## Cavia porcellus ISYNA1 Inos-1-P_synth domain-containing protein

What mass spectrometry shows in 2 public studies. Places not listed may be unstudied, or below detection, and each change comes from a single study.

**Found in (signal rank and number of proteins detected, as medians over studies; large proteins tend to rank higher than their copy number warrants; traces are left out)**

- cochlea: #320 of 1300 (1 study)
- choroid: #1100 of 6700 (1 study)
- retina: #2100 of 6600 (1 study)
- sclera: #2700 of 6100 (1 study)

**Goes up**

- albino vs pigmented guinea pigs, both hyperopic — retina of postnatal day 14 guinea pigs — 1.4x